Title: PF3D7_1015600 – Heat shock protein 60 in Plasmodium falciparum

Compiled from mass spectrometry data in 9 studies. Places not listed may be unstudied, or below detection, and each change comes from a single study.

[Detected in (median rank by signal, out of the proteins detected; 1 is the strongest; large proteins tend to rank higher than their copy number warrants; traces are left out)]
gametocytes: #86 of 4300 (1 study)
stage V gametocytes: #72 of 2300 (1 study)
cultured cells: #100 of 3500 (3 studies, 34 to 150)
cultured cells (Plasmodium falciparum with Homo sapiens): #88 of 2500 (1 study)
asexual blood stage (Plasmodium falciparum with Homo sapiens): #220 of 5900 (1 study)

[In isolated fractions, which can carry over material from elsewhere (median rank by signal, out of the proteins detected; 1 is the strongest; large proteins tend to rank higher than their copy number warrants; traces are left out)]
gametocytes, 35-45% sucrose fraction: #34 of 1700 (1 study)
gametocytes, 45-60% sucrose fraction: #49 of 1700 (1 study)
gametocytes, 25-35% sucrose fraction: #96 of 1600 (1 study)

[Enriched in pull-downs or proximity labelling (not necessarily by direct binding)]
streptavidin pull-downs from Plasmodium falciparum PfPhIL1-BirA-GFP blood-stage parasites vs streptavidin pull-downs from Plasmodium falciparum 3D7 blood-stage parasites | PhIL1-BirA-GFP with biotin vs wild-type 3D7 with biotin | 3.1× (n=2)
probe pull-downs from saponin-freed Plasmodium falciparum 3D7 blood-stage parasites | probe 1590 pull-down vs DMSO control | quantified only in probe 1590 (n=3)
probe pull-downs from saponin-freed Plasmodium falciparum 3D7 blood-stage parasites | probe 1591 pull-down vs DMSO control | quantified only in probe 1591 (n=3)